Title: Rpp21 – Ribonuclease P protein subunit p21 in Mus musculus [Q8R040]

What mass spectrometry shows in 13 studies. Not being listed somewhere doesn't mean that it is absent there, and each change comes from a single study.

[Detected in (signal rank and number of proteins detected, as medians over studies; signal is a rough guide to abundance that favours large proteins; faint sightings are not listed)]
CGR8 cells	rank 2500 of 6000 (1 study)
CD8+ T cells	rank 3800 of 7900 (1 study)
embryonic stem cells	rank 3800 of 6300 (2 studies, 2200 to 5300)
BV-2 cells	rank 4400 of 8100 (1 study)
immortalized bone marrow-derived macrophages	rank 4300 of 6300 (1 study)
embryonic fibroblasts	rank 4600 of 6900 (3 studies, 4100 to 5300)
B cells	rank 5000 of 7500 (1 study)
spinal cord stem cell cultures	rank 5300 of 7700 (1 study)
IMG microglial cells	rank 5400 of 8100 (1 study)

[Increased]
anti-CD40 (40 h) vs naive, in B cells purified from lymph nodes of adult C57BL/6 mice: quantified only in CD40 (n=3)
anti-CD40 + IL-4 (40 h) vs naive, in B cells purified from lymph nodes of adult C57BL/6 mice: quantified only in CD40 + IL-4 (n=3)
anti-IgM (40 h) vs naive, in B cells purified from lymph nodes of adult C57BL/6 mice: quantified only in IgM (n=3)
anti-IgM + anti-CD40 (40 h) vs naive, in B cells purified from lymph nodes of adult C57BL/6 mice: quantified only in IgM + CD40 (n=3); this study has 2 more such comparisons